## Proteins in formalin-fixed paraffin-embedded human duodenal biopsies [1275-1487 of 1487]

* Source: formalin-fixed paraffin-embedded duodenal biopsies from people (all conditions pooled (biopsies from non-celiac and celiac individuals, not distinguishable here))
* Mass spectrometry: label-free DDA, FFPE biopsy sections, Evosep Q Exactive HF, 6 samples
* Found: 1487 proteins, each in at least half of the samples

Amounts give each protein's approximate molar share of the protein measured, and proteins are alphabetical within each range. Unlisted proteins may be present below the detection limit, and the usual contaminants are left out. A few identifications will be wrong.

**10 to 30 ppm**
AARS1 [P49588]; ACSF3 [Q4G176]; ADSL [P30566]; ALDH1A3 [P47895]; ARFGAP2 [Q8N6H7]; ATP6V1A [P38606]; BCL2L13 [Q9BXK5]; BCLAF1 [Q9NYF8]; BGN [P21810]; BPNT1 [O95861]; CARS1 [P49589]; CASK [O14936].
CASP6 [P55212]; CC2D1A [Q6P1N0]; CDK5RAP3 [Q96JB5]; CLINT1 [Q14677]; CNP [P09543]; COL15A1 [P39059]; COL18A1 [P39060]; COL4A1 [P02462]; CSK [P41240]; DCTN1 [Q14203]; DDX6 [P26196]; DERA [Q9Y315].
DKC1 [O60832]; DLAT [P10515]; DPP3 [Q9NY33]; DPP7 [Q9UHL4]; DRG2 [P55039]; EIF3B [P55884]; EIF3E [P60228]; EIF3H [O15372]; EML4 [Q9HC35]; ENPEP [Q07075]; EPB41L2 [O43491]; EPPK1 [P58107].
FAM120A [Q9NZB2]; FLII [Q13045]; FLOT1 [O75955]; FMR1 [Q06787]; FOLH1/FOLH1B [Q04609]; GAA [P10253]; GATD3 [P0DPI2]; GBE1 [Q04446]; GCLC [P48506]; GLS [O94925]; GMPPA [Q96IJ6]; GOLM1 [Q8NBJ4].
GRB2 [P62993]; GRPEL1 [Q9HAV7]; HDGF [P51858]; HEPH [Q9BQS7]; HEXA [P06865]; HGD [Q93099]; IDH3B [O43837]; IPO7 [O95373]; KANK2 [Q63ZY3]; LAMB1 [P07942]; LETM1 [O95202]; MARS1 [P56192].
MCM3 [P25205]; ME1 [P48163]; MGAM [O43451]; MGAT1 [P26572]; MYO5B [Q9ULV0]; NFS1 [Q9Y697]; PDLIM2 [Q96JY6]; PMM2 [O15305]; POLDIP2 [Q9Y2S7]; PON2 [Q15165]; PPP1R12A [O14974]; PPP2R2A [P63151].
PRPF8 [Q6P2Q9]; PSMC2 [P35998]; PSMD13 [Q9UNM6]; PTPRC [P08575]; QNG1 [Q5T6V5]; RAB8A [P61006]; RBM4/RBM4B [Q9BWF3]; RUVBL1 [Q9Y265]; SEC23B [Q15437]; SEC24C [P53992]; SERPINA1 [P01009]; SF3B1 [O75533].
SH3BP1/BARGIN [Q9Y3L3]; SH3GLB2 [Q9NR46]; SLC3A1 [Q07837]; SNX1 [Q13596]; SNX4 [O95219]; SYNPO2 [Q9UMS6]; THRAP3 [Q9Y2W1]; TOR1AIP1 [Q5JTV8]; TTLL12 [Q14166]; XPNPEP2 [O43895].

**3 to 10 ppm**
ABCD1 [P33897]; AKAP12 [Q02952]; ANK2 [Q01484]; AP2B1 [P63010]; AP3D1 [O14617]; APOB [P04114]; APPL1 [Q9UKG1]; ATP2A3 [Q93084]; ATP2B1/ATP2B4/ATP2B3 [P20020]; ATP8B1 [O43520]; CAD [P27708]; CD2AP [Q9Y5K6]; CDC5L [Q99459]; CGN [Q9P2M7]; CLUH [O75153]; COL14A1 [Q05707]; CYP2C9/CYP2C19 [P11712]; DARS2 [Q6PI48]; DDB1 [Q16531]; DHX30 [Q7L2E3]; DIS3 [Q9Y2L1]; EFTUD2 [Q15029]; EIF4B [P23588]; EMC1 [Q8N766]; EML2 [O95834]; FCSK [Q8N0W3]; FLNC [Q14315].
GAK [O14976]; GART [P22102]; GCN1 [Q92616]; GOLGA2 [Q08379]; GTF2I [P78347]; HID1 [Q8IV36]; HK1 [P19367]; IGBP1 [P78318]; IPO5 [O00410]; ITGAV [P06756]; KIF5B [P33176]; L1CAM [P32004]; LAMA4 [Q16363]; LAMA5 [O15230]; LMO7 [Q8WWI1]; LRBA [P50851]; MAN2A1 [Q16706]; MCM2 [P49736]; MCM7 [P33993]; MRPL38 [Q96DV4]; MTA2/MTA1/MTA3 [O94776]; MYO15B [Q96JP2]; MYO18A [Q92614]; MYO7B [Q6PIF6]; NES [P48681]; NLRP6 [P59044]; NOMO2/NOMO1/NOMO3 [Q5JPE7].
NOP56 [O00567]; NUMA1 [Q14980]; NUP155 [O75694]; NUP93 [Q8N1F7]; OPA1 [O60313]; OPLAH [O14841]; PARP4 [Q9UKK3]; PFKFB2 [O60825]; PKLR [P30613]; PKP3 [Q9Y446]; PNN [Q9H307]; PPP6R3 [Q5H9R7]; PSMD9 [O00233]; RMDN3 [Q96TC7]; SCRIB/LRRC1 [Q14160]; SEC24B [O95487]; SEC24D [O94855]; SERPINC1 [P01008]; SMTN [P53814]; SNRNP200 [O75643]; SRC [P12931]; SRRM2 [Q9UQ35]; SRRT [Q9BXP5]; STAT3 [P40763]; SYNE1 [Q8NF91]; SYNM [O15061]; TES [Q9UGI8].
TJP2 [Q9UDY2]; TMPRSS15 [P98073]; TNPO1 [Q92973]; TOP1/TOP1MT [P11387]; TOP2B [Q02880]; TUBG1/TUBG2 [P23258]; UBA6 [A0AVT1]; UBA7 [P41226]; UPF1 [Q92900]; XPO1 [O14980]; XRN2 [Q9H0D6]; YARS1 [P54577]; ZC3HAV1 [Q7Z2W4].

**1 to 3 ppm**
CNOT1 [A5YKK6]; CUL1 [Q13616]; DMD [P11532]; EIF4G2 [P78344]; GBF1 [Q92538]; HUWE1 [Q7Z6Z7]; INF2 [Q27J81]; KIF13B/STARD9/KIF1C/… [Q9NQT8]; LRP1 [Q07954]; MON2 [Q7Z3U7]; MOV10 [Q9HCE1]; MYO1F/MYO1E [O00160]; NCKAP1 [Q9Y2A7].
PLCG2 [P16885]; PTPN23 [Q9H3S7]; RNF213 [Q63HN8]; ROCK1 [Q13464]; SPTB [P11277]; TJP3 [O95049]; USP7 [Q93009]; USP9X [Q93008]; VPS13C [Q709C8].

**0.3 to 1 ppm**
DNAJC13 [O75165]; GOLGA5 [Q8TBA6]; UBR4 [Q5T4S7].